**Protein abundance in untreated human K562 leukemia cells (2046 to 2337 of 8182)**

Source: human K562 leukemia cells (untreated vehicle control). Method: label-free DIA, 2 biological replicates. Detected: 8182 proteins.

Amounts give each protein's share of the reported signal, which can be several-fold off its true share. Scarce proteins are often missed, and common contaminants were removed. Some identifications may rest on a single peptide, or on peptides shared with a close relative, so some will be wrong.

| gene name | name | share (ppm) |
| --- | --- | --- |
| NAE1 | NEDD8-activating enzyme E1 regulatory subunit | 85 |
| BAZ2A | Bromodomain adjacent to zinc finger domain protein 2A | 85 |
| SCCPDH | Saccharopine dehydrogenase-like oxidoreductase | 85 |
| DLST | Dihydrolipoyllysine-residue succinyltransferase component of 2-oxoglutarate dehydrogenase complex, mitochondrial | 84 |
| ADAM17 | Disintegrin and metalloproteinase domain-containing protein 17 | 84 |
| SIAE | Sialate O-acetylesterase | 84 |
| SCAF11 | Protein SCAF11 | 84 |
| MMUT | Methylmalonyl-CoA mutase, mitochondrial | 84 |
| GTF2F2 | General transcription factor IIF subunit 2 | 84 |
| GNB1 | Guanine nucleotide-binding protein G(I)/G(S)/G(T) subunit beta-1 | 84 |
| DMXL2 | DmX-like protein 2 | 84 |
| GRWD1 | Glutamate-rich WD repeat-containing protein 1 | 84 |
| POLR1A | DNA-directed RNA polymerase I subunit RPA1 | 84 |
| TEX10 | Testis-expressed protein 10 | 84 |
| BCR | Breakpoint cluster region protein | 84 |
| AURKB | Aurora kinase B | 84 |
| EDEM3 | ER degradation-enhancing alpha-mannosidase-like protein 3 | 84 |
| NUMA1 | Nuclear mitotic apparatus protein 1 | 84 |
| BMP1 | Bone morphogenetic protein 1 | 84 |
| WDR41 | WD repeat-containing protein 41 | 84 |
| NUP37 | Nucleoporin Nup37 | 84 |
| LARP7 | La-related protein 7 | 84 |
| NDC80 | Kinetochore protein NDC80 homolog | 84 |
| PNO1 | RNA-binding protein PNO1 | 83 |
| MAPK6 | Mitogen-activated protein kinase 6 | 83 |
| PHF3 | PHD finger protein 3 | 83 |
| BUD31 | Protein BUD31 homolog | 83 |
| CD63 | CD63 antigen | 83 |
| ZNF808 | Zinc finger protein 808 | 83 |
| ZC3HC1 | Zinc finger C3HC-type protein 1 | 83 |
| POLE3 | DNA polymerase epsilon subunit 3 | 83 |
| VPS18 | Vacuolar protein sorting-associated protein 18 homolog | 83 |
| SMC1A | Structural maintenance of chromosomes protein 1A | 83 |
| PLEKHG4 | Puratrophin-1 | 83 |
| MAGOH/MAGOHB | Protein mago nashi homolog | 83 |
| AAAS | Aladin | 83 |
| GRAP2 | GRB2-related adapter protein 2 | 83 |
| DCAF8L2 | DDB1- and CUL4-associated factor 8-like protein 2 | 83 |
| FAM114A1 | Protein NOXP20 | 83 |
| LARP1B | La-related protein 1B | 83 |
| LPCAT1 | Lysophosphatidylcholine acyltransferase 1 | 82 |
| PACSIN2 | Protein kinase C and casein kinase substrate in neurons protein 2 | 82 |
| PRPF3 | U4/U6 small nuclear ribonucleoprotein Prp3 | 82 |
| AKR1C2 | Aldo-keto reductase family 1 member C2 | 82 |
| OTUD7B | OTU domain-containing protein 7B | 82 |
| ZC3H18 | Zinc finger CCCH domain-containing protein 18 | 82 |
| TBC1D13 | TBC1 domain family member 13 | 82 |
| LANCL1 | Glutathione S-transferase LANCL1 | 82 |
| TOMM22 | Mitochondrial import receptor subunit TOM22 homolog | 82 |
| PPP3CB | Serine/threonine-protein phosphatase 2B catalytic subunit beta isoform | 82 |
| ERBIN | Erbin | 82 |
| ARHGAP45 | Rho GTPase-activating protein 45 | 82 |
| LSS | Lanosterol synthase | 82 |
| ME2 | NAD-dependent malic enzyme, mitochondrial | 82 |
| CHAC2 | Glutathione-specific gamma-glutamylcyclotransferase 2 | 82 |
| MRPS9 | Small ribosomal subunit protein uS9m | 82 |
| MCMBP | Mini-chromosome maintenance complex-binding protein | 82 |
| RBM15 | RNA-binding protein 15 | 82 |
| SELENBP1 | Methanethiol oxidase | 82 |
| PDS5A | Sister chromatid cohesion protein PDS5 homolog A | 82 |
| GGCT | Gamma-glutamylcyclotransferase | 82 |
| STAMBP | STAM-binding protein | 81 |
| HMBOX1 | Homeobox-containing protein 1 | 81 |
| SGF29 | SAGA-associated factor 29 | 81 |
| VCPIP1 | Deubiquitinating protein VCPIP1 | 81 |
| TOR1A | Torsin-1A | 81 |
| SAAL1 | Protein SAAL1 | 81 |
| PNP | Purine nucleoside phosphorylase | 81 |
| EHD4 | EH domain-containing protein 4 | 81 |
| ILVBL | 2-hydroxyacyl-CoA lyase 2 | 81 |
| HUWE1 | E3 ubiquitin-protein ligase HUWE1 | 81 |
| STRBP | Spermatid perinuclear RNA-binding protein | 81 |
| NECAP2 | Adaptin ear-binding coat-associated protein 2 | 81 |
| NHP2 | H/ACA ribonucleoprotein complex subunit 2 | 81 |
| SMC3 | Structural maintenance of chromosomes protein 3 | 81 |
| DGCR2 | Integral membrane protein DGCR2/IDD | 81 |
| SHMT1 | Serine hydroxymethyltransferase, cytosolic | 81 |
| RLF | Zinc finger protein Rlf | 81 |
| AGL | Glycogen debranching enzyme | 81 |
| KPNA6 | Importin subunit alpha-7 | 81 |
| NHERF1 | Na(+)/H(+) exchange regulatory cofactor NHE-RF1 | 80 |
| OGFR | Opioid growth factor receptor | 80 |
| AHCYL1 | S-adenosylhomocysteine hydrolase-like protein 1 | 80 |
| LSM14B | Protein LSM14 homolog B | 80 |
| USP47 | Ubiquitin carboxyl-terminal hydrolase 47 | 80 |
| SEPTIN2 | Septin-2 | 80 |
| SLX4 | Structure-specific endonuclease subunit SLX4 | 80 |
| ARHGAP11A | Rho GTPase-activating protein 11A | 80 |
| INO80 | Chromatin-remodeling ATPase INO80 | 80 |
| IFT74 | Intraflagellar transport protein 74 homolog | 80 |
| NOB1 | RNA-binding protein NOB1 | 80 |
| PDCL3 | Phosducin-like protein 3 | 80 |
| PSAT1 | Phosphoserine aminotransferase | 80 |
| SNX1 | Sorting nexin-1 | 80 |
| MYEF2 | Myelin expression factor 2 | 80 |
| KNTC1 | Kinetochore-associated protein 1 | 80 |
| PDLIM4 | PDZ and LIM domain protein 4 | 80 |
| THOC1 | THO complex subunit 1 | 80 |
| CAPN15 | Calpain-15 | 80 |
| PCNT | Pericentrin | 80 |
| HMGXB3 | HMG domain-containing protein 3 | 80 |
| NOL6 | Nucleolar protein 6 | 80 |
| YLPM1 | YLP motif-containing protein 1 | 80 |
| PRPF31 | U4/U6 small nuclear ribonucleoprotein Prp31 | 80 |
| HDAC1 | Histone deacetylase 1 | 80 |
| BTF3L4 | Transcription factor BTF3 homolog 4 | 79 |
| TMOD3 | Tropomodulin-3 | 79 |
| ZNF608 | Zinc finger protein 608 | 79 |
| SPAG7 | Sperm-associated antigen 7 | 79 |
| CUL4B | Cullin-4B | 79 |
| RBM5 | RNA-binding protein 5 | 79 |
| HNRNPLL | Heterogeneous nuclear ribonucleoprotein L-like | 79 |
| M6PR | Cation-dependent mannose-6-phosphate receptor | 79 |
| LMAN2L | VIP36-like protein | 79 |
| NPLOC4 | Nuclear protein localization protein 4 homolog | 79 |
| TRIM32 | E3 ubiquitin-protein ligase TRIM32 | 79 |
| CEP170 | Centrosomal protein of 170 kDa | 79 |
| BAP1 | Ubiquitin carboxyl-terminal hydrolase BAP1 | 79 |
| ARHGAP1 | Rho GTPase-activating protein 1 | 79 |
| HGS | Hepatocyte growth factor-regulated tyrosine kinase substrate | 79 |
| DLGAP4 | Disks large-associated protein 4 | 79 |
| RMDN2 | Regulator of microtubule dynamics protein 2 | 79 |
| CCP110 | Centriolar coiled-coil protein of 110 kDa | 79 |
| DRG2 | Developmentally-regulated GTP-binding protein 2 | 79 |
| PPIC | Peptidyl-prolyl cis-trans isomerase C | 79 |
| RANBP3 | Ran-binding protein 3 | 79 |
| FERMT2 | Fermitin family homolog 2 | 79 |
| TMEM59 | Transmembrane protein 59 | 79 |
| SSBP4 | Single-stranded DNA-binding protein 4 | 79 |
| ALDH1A1 | Aldehyde dehydrogenase 1A1 | 79 |
| TANC1 | Protein TANC1 | 79 |
| CCDC91 | Coiled-coil domain-containing protein 91 | 79 |
| NUP88 | Nuclear pore complex protein Nup88 | 79 |
| NIP7 | 60S ribosome subunit biogenesis protein NIP7 homolog | 79 |
| CHMP4A | Charged multivesicular body protein 4a | 78 |
| IDH2 | Isocitrate dehydrogenase [NADP], mitochondrial | 78 |
| FUCA1 | Tissue alpha-L-fucosidase | 78 |
| HERC2 | E3 ubiquitin-protein ligase HERC2 | 78 |
| MYCBP2 | E3 ubiquitin-protein ligase MYCBP2 | 78 |
| WDR46 | WD repeat-containing protein 46 | 78 |
| ATG3 | Ubiquitin-like-conjugating enzyme ATG3 | 78 |
| SMAD3 | Mothers against decapentaplegic homolog 3 | 78 |
| LTBP1 | Latent-transforming growth factor beta-binding protein 1 | 78 |
| KAT7 | Histone acetyltransferase KAT7 | 78 |
| IFT122 | Intraflagellar transport protein 122 homolog | 78 |
| SLAMF6 | SLAM family member 6 | 78 |
| SEC63 | Translocation protein SEC63 homolog | 78 |
| PSME2 | Proteasome activator complex subunit 2 | 78 |
| CFAP298 | Cilia- and flagella-associated protein 298 | 78 |
| TRRAP | Transformation/transcription domain-associated protein | 78 |
| COCH | Cochlin | 78 |
| TSR1 | Pre-rRNA-processing protein TSR1 homolog | 78 |
| GTF3C1 | General transcription factor 3C polypeptide 1 | 78 |
| APLP2 | Amyloid beta precursor like protein 2 | 77 |
| SNX5 | Sorting nexin-5 | 77 |
| RPL29 | Large ribosomal subunit protein eL29 | 77 |
| ASAH1 | Acid ceramidase | 77 |
| TWF1 | Twinfilin-1 | 77 |
| GON7 | EKC/KEOPS complex subunit GON7 | 77 |
| IPO8 | Importin-8 | 77 |
| ATP6V1C1 | V-type proton ATPase subunit C 1 | 77 |
| WDR5 | WD repeat-containing protein 5 | 77 |
| EIF2A | Eukaryotic translation initiation factor 2A | 77 |
| NCAPH | Condensin complex subunit 2 | 77 |
| STAU2 | Double-stranded RNA-binding protein Staufen homolog 2 | 77 |
| PI4KB | Phosphatidylinositol 4-kinase beta | 77 |
| CLIC2 | Chloride intracellular channel protein 2 | 77 |
| RSRC2 | Arginine/serine-rich coiled-coil protein 2 | 77 |
| INTS13 | Integrator complex subunit 13 | 77 |
| KYAT3 | Kynurenine--oxoglutarate transaminase 3 | 77 |
| CMC4 | Cx9C motif-containing protein 4 | 77 |
| ZNF326 | DBIRD complex subunit ZNF326 | 76 |
| LRP5 | Low-density lipoprotein receptor-related protein 5 | 76 |
| SART1 | U4/U6.U5 tri-snRNP-associated protein 1 | 76 |
| TBC1D4 | TBC1 domain family member 4 | 76 |
| SP100 | Nuclear autoantigen Sp-100 | 76 |
| NUP85 | Nuclear pore complex protein Nup85 | 76 |
| TRIM25 | E3 ubiquitin/ISG15 ligase TRIM25 | 76 |
| UPF2 | Regulator of nonsense transcripts 2 | 76 |
| MYC | Myc proto-oncogene protein | 76 |
| FRYL | Protein furry homolog-like | 76 |
| CYFIP2 | Cytoplasmic FMR1-interacting protein 2 | 76 |
| SH3PXD2B | SH3 and PX domain-containing protein 2B | 76 |
| TOR1AIP2 | Torsin-1A-interacting protein 2 | 76 |
| GTF2F1 | General transcription factor IIF subunit 1 | 76 |
| ARFGEF2 | Brefeldin A-inhibited guanine nucleotide-exchange protein 2 | 76 |
| XRN2 | 5'-3' exoribonuclease 2 | 76 |
| KPNA3 | Importin subunit alpha-4 | 76 |
| XRN1 | 5'-3' exoribonuclease 1 | 76 |
| ATP6V1H | V-type proton ATPase subunit H | 76 |
| RNH1 | Ribonuclease inhibitor | 76 |
| MRPS34 | Small ribosomal subunit protein mS34 | 76 |
| TRIM11 | E3 ubiquitin-protein ligase TRIM11 | 75 |
| FAM8A1 | Protein FAM8A1 | 75 |
| RSL24D1 | Probable ribosome biogenesis protein RLP24 | 75 |
| NQO1 | NAD(P)H dehydrogenase [quinone] 1 | 75 |
| OSBPL6 | Oxysterol-binding protein-related protein 6 | 75 |
| LUC7L3 | Luc7-like protein 3 | 75 |
| MTX1 | Metaxin-1 | 75 |
| EIF2B4 | Translation initiation factor eIF2B subunit delta | 75 |
| SUPV3L1 | ATP-dependent RNA helicase SUPV3L1, mitochondrial | 75 |
| TSC22D4 | TSC22 domain family protein 4 | 75 |
| BCAP31 | B-cell receptor-associated protein 31 | 75 |
| FHL3 | Four and a half LIM domains protein 3 | 75 |
| SNRPD3 | Small nuclear ribonucleoprotein Sm D3 | 75 |
| NAGK | N-acetyl-D-glucosamine kinase | 75 |
| PCCB | Propionyl-CoA carboxylase beta chain, mitochondrial | 75 |
| SSU72 | RNA polymerase II subunit A C-terminal domain phosphatase SSU72 | 75 |
| GMDS | GDP-mannose 4,6 dehydratase | 75 |
| ATP6V1G1 | V-type proton ATPase subunit G 1 | 75 |
| RRP1 | Ribosomal RNA processing protein 1 homolog A | 75 |
| FIP1L1 | Pre-mRNA 3'-end-processing factor FIP1 | 75 |
| CA2 | Carbonic anhydrase 2 | 75 |
| LRRC40 | Leucine-rich repeat-containing protein 40 | 75 |
| STEEP1 | STING ER exit protein | 75 |
| RCOR1 | REST corepressor 1 | 74 |
| TACO1 | Translational activator of cytochrome c oxidase 1 | 74 |
| CHD6 | Chromodomain-helicase-DNA-binding protein 6 | 74 |
| LENG8 | Leukocyte receptor cluster member 8 | 74 |
| DNAJC10 | DnaJ homolog subfamily C member 10 | 74 |
| TXNRD2 | Thioredoxin reductase 2, mitochondrial | 74 |
| UTP3 | Something about silencing protein 10 | 74 |
| RPTOR | Regulatory-associated protein of mTOR | 74 |
| PTK2 | Focal adhesion kinase 1 | 74 |
| CENPC | Centromere protein C | 74 |
| OXR1 | Oxidation resistance protein 1 | 74 |
| LIMS1 | LIM and senescent cell antigen-like-containing domain protein 1 | 74 |
| PARD3 | Partitioning defective 3 homolog | 74 |
| HDHD3 | Haloacid dehalogenase-like hydrolase domain-containing protein 3 | 74 |
| NCBP2 | Nuclear cap-binding protein subunit 2 | 74 |
| CIT | Citron Rho-interacting kinase | 74 |
| OSGEP | tRNA N6-adenosine threonylcarbamoyltransferase | 74 |
| TFB2M | Dimethyladenosine transferase 2, mitochondrial | 74 |
| OGT | UDP-N-acetylglucosamine--peptide N-acetylglucosaminyltransferase 110 kDa subunit | 74 |
| CCDC71L | Coiled-coil domain-containing protein 71L | 74 |
| KMT5A | N-lysine methyltransferase KMT5A | 74 |
| PPFIA1 | Liprin-alpha-1 | 74 |
| EML3 | Echinoderm microtubule-associated protein-like 3 | 74 |
| RAB23 | Ras-related protein Rab-23 | 74 |
| SNX9 | Sorting nexin-9 | 74 |
| WBP11 | WW domain-binding protein 11 | 74 |
| CHD7 | Chromodomain-helicase-DNA-binding protein 7 | 73 |
| KIF2A | Kinesin-like protein KIF2A | 73 |
| PPWD1 | Peptidylprolyl isomerase domain and WD repeat-containing protein 1 | 73 |
| DDI2 | Protein DDI1 homolog 2 | 73 |
| PDCL | Phosducin-like protein | 73 |
| ILK | Scaffold protein ILK | 73 |
| RAP1GDS1 | Rap1 GTPase-GDP dissociation stimulator 1 | 73 |
| SGSH | N-sulphoglucosamine sulphohydrolase | 73 |
| PRKACA | cAMP-dependent protein kinase catalytic subunit alpha | 73 |
| PIN4 | Peptidyl-prolyl cis-trans isomerase NIMA-interacting 4 | 73 |
| CEBPZ | CCAAT/enhancer-binding protein zeta | 73 |
| MRPS35 | Small ribosomal subunit protein mS35 | 73 |
| FHIP1B | FHF complex subunit HOOK-interacting protein 1B | 73 |
| RIGI | Antiviral innate immune response receptor RIG-I | 73 |
| HSPA14 | Heat shock 70 kDa protein 14 | 73 |
| RIF1 | Telomere-associated protein RIF1 | 73 |
| GALE | UDP-glucose 4-epimerase | 73 |
| NAA25 | N-alpha-acetyltransferase 25, NatB auxiliary subunit | 73 |
| VAPB | Vesicle-associated membrane protein-associated protein B/C | 73 |
| GRHPR | Glyoxylate reductase/hydroxypyruvate reductase | 73 |
| NOP16 | Nucleolar protein 16 | 73 |
| MOV10 | Helicase MOV-10 | 73 |
| ETHE1 | Persulfide dioxygenase ETHE1, mitochondrial | 73 |
| MRPL39 | Large ribosomal subunit protein mL39 | 73 |
| RPS6KA3 | Ribosomal protein S6 kinase alpha-3 | 72 |
| NUP50 | Nuclear pore complex protein Nup50 | 72 |
| TRIM58 | E3 ubiquitin-protein ligase TRIM58 | 72 |
| STK4 | Serine/threonine-protein kinase 4 | 72 |
| MRPS28 | Small ribosomal subunit protein bS1m | 72 |
| AQR | RNA helicase aquarius | 72 |
| VPS8 | Vacuolar protein sorting-associated protein 8 homolog | 72 |
| STIM1 | Stromal interaction molecule 1 | 72 |
| ATP5F1D | ATP synthase F(1) complex subunit delta, mitochondrial | 72 |
| GALNT7 | N-acetylgalactosaminyltransferase 7 | 72 |
| SFMBT2 | Scm-like with four MBT domains protein 2 | 72 |
| ELP2 | Elongator complex protein 2 | 72 |
| EXOSC10 | Exosome complex component 10 | 72 |
| RPL36A/RPL36AL | Large ribosomal subunit protein eL42 | 72 |
| AKAP9 | A-kinase anchor protein 9 | 72 |
| YIPF3 | Protein YIPF3 | 72 |
| TUT4 | Terminal uridylyltransferase 4 | 72 |
| PIGK | GPI-anchor transamidase | 72 |
| AP3D1 | AP-3 complex subunit delta-1 | 72 |
| RAE1 | mRNA export factor RAE1 | 72 |
| KYAT1 | Kynurenine--oxoglutarate transaminase 1 | 72 |
| TMEM43 | Transmembrane protein 43 | 72 |
| DNTTIP2 | Deoxynucleotidyltransferase terminal-interacting protein 2 | 72 |
| TIMP1 | Metalloproteinase inhibitor 1 | 72 |
| ABHD12 | Lysophosphatidylserine lipase ABHD12 | 71 |
| GFM2 | Ribosome-releasing factor 2, mitochondrial | 71 |
| EML2 | Echinoderm microtubule-associated protein-like 2 | 71 |